Metabolites in supragingival dental plaque from caries-active adults (LC-MS, positive ion mode)

Dental plaque was scraped from tooth surfaces above the gumline in adults with active caries, before any study toothpaste was used. Caries arises when plaque bacteria ferment dietary sugars into acids that dissolve enamel. The polar metabolites were measured by reversed-phase LC-MS on an Orbitrap instrument in positive ion mode.

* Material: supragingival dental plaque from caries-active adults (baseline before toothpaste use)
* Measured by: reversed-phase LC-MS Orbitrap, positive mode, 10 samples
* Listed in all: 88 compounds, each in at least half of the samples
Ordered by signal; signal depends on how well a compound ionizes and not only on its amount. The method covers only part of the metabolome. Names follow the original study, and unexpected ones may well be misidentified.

rank	molecule	detected_in
1	Betaine	10/10
2	Glycerol	10/10
3	Citrulline	10/10
4	Proline	10/10
5	Valine or 5-Aminopentanoic acid or Norvaline	10/10
6	Choline	10/10
7	gamma-Butyrobetaine	10/10
8	Methionine sulfoxide	10/10
9	Carnitine	10/10
10	Adenine	10/10
11	Picolinic acid	10/10
12	Aspartic acid	10/10
13	N-Acetylputrescine	10/10
14	Leucine	10/10
15	Phenylalanine	10/10
16	Hypoxanthine	10/10
17	Creatine	10/10
18	Glycerol 3-phosphate	10/10
19	Glycerophosphocholine	10/10
20	Glutamine	10/10
21	Isoleucine	10/10
22	Stachydrine	10/10
23	Phosphocholine	10/10
24	Guanine	10/10
25	Phenethylamine	10/10
26	Alanine or Sarcosine	10/10
27	Threonine or Homoserine	10/10
28	Uracil	10/10
29	Tryptophan	10/10
30	Urocanic acid	10/10
31	Cytosine	10/10
32	Serine	10/10
33	Uric acid	10/10
34	Adenosine	10/10
35	N-alpha-Acetyllysine	10/10
36	Cytidine	10/10
37	2-Aminoadipic acid or N-Methylglutamic acid	10/10
38	N-Formylkynurenine	10/10
39	N-Acetylneuraminic acid	10/10
40	N-Acetylglutamic acid	10/10
41	Pipecolic acid	10/10
42	Pantothenic acid	10/10
43	Glycine	10/10
44	Leucylproline	10/10
45	Hexose 6-phosphate	10/10
46	N-Formyl-5-hydroxykynurenamine	10/10
47	Dihydroxyacetone phosphate	10/10
48	Ribose	10/10
49	Thymine	10/10
50	Succinic acid	10/10
51	Glycylleucine	10/10
52	N-Acetylaspartic acid	10/10
53	Hexose disaccharide	10/10
54	2-Phosphoglyceric acid	10/10
55	N6,N6,N6-Trimethyllysine	10/10
56	Phosphoenolpyruvic acid	10/10
57	Pyridoxal	10/10
58	Methionine	9/10
59	Histamine	10/10
60	trans-Cinnamic acid	10/10
61	N-Acetylarginine	10/10
62	Propionylcarnitine	9/10
63	Norephedrine	10/10
64	Citric acid	10/10
65	Methyl beta-D-galactoside	10/10
66	Sphingosine	10/10
67	1,2-Benzisothiazolin-3-one	10/10
68	Diphenylamine	10/10
69	Citramalic acid	10/10
70	Lactic acid	10/10
71	CAR 4:0	10/10
72	Deoxyuridine	9/10
73	Palmitoleic acid	10/10
74	Glutathione disulfide	10/10
75	Camphor	10/10
76	Salsolinol	10/10
77	LPC 16:0	10/10
78	Anthranilic acid or 4-Aminobenzoic acid	10/10
79	CAR 5:0	10/10
80	LPE 18:0	9/10
81	N1-Methyl-4-pyridone-5-carboxamide	9/10
82	LPC 18:1	10/10
83	Salicylamide	10/10
84	Dopamine	8/10
85	Cyclic ADP-ribose	7/10
86	LPC 18:2	9/10
87	N1-Methyl-2-pyridone-5-carboxamide	8/10
88	LPC 18:0	10/10

The top of the list is dominated by betaine, choline, carnitine derivatives, citrulline and free amino acids such as proline, valine and leucine. Citrulline is a product of bacterial arginine breakdown through the arginine deiminase pathway. Plaque mixes microbial and host-derived molecules, so individual compounds cannot be assigned to bacteria or host from these data alone.